**TEA domain transcription factor 1 (Tead1) in Rattus norvegicus**

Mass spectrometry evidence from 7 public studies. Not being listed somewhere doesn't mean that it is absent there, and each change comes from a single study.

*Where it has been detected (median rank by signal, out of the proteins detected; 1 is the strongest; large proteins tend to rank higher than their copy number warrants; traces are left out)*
R28 cells [no. 780 of 4200 (1 study)]
atrial cardiomyocytes [no. 1400 of 4400 (1 study)]
cardiomyocytes [no. 2400 of 5500 (1 study)]
cultured neuronal cells [no. 2900 of 6300 (1 study)]
INS-1E cells [no. 4000 of 10000 (1 study)]
heart [no. 4200 of 6700 (1 study)]

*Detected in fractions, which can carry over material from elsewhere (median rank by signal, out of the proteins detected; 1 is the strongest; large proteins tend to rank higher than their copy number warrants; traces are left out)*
INS-1E cells, nucleus [no. 1500 of 9300 (1 study)]
INS-1E cells, membranes [no. 2600 of 9300 (1 study)]

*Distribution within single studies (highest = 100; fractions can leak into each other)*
fractions of INS-1E cells: nucleus 100, membranes 32, whole 19, cytoplasm 3

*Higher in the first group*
3 days of differentiation vs undifferentiated myoblasts [membrane-enriched fraction of rat L6 myoblast cell line differentiated into myotubes]: 1.3-fold (n=3)
7-day myotubes vs undifferentiated myoblasts [membrane-enriched fraction of rat L6 myoblast cell line differentiated into myotubes]: 1.6-fold (n=3)

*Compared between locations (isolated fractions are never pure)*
cytoplasm vs total lysate [Rattus norvegicus INS-1E cells]: 8.7-fold lower (n=3)
nucleus vs total lysate [Rattus norvegicus INS-1E cells]: 4.9-fold higher (n=3)